**Oryza sativa TPP2 (Tripeptidyl-peptidase 2)**

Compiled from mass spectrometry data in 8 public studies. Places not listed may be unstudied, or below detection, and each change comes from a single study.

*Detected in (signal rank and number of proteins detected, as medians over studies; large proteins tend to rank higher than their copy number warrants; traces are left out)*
cultured cells | no. 40 of 1900 (1 study)
leaf (Oryza sativa with Magnaporthe oryzae) | no. 100 of 2300 (1 study)
leaf | no. 220 of 2900 (3 studies, 210 to 460)
shoot (Oryza sativa with Rhizoctonia solani) | no. 440 of 4300 (1 study)
shoot | no. 450 of 4300 (1 study)
seedling | no. 480 of 4200 (1 study)
anther | no. 330 of 1700 (1 study)

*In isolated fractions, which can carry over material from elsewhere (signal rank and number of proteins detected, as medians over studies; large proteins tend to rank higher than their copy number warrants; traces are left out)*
leaf, plasma membrane | no. 400 of 2000 (1 study)
shoot, extracellular vesicles | no. 830 of 3900 (1 study)
shoot, extracellular vesicles (Oryza sativa with Rhizoctonia solani) | no. 1000 of 3300 (1 study)